# yokG, SPbeta prophage-derived pesticidal crystal protein-like YokG, Bacillus subtilis

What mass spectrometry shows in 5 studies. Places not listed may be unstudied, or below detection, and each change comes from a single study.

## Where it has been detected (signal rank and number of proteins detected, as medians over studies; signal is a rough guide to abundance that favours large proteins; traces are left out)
* pellicle biofilm  #400 of 2500 (1 study)
* cultured cells  #840 of 1700 (3 studies, 380 to 910)

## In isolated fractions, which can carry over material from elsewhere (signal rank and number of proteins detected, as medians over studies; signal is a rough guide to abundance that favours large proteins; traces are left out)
* cultured cells, cytosol  #310 of 1100 (1 study)
* cultured cells, soluble fraction  #450 of 1700 (1 study)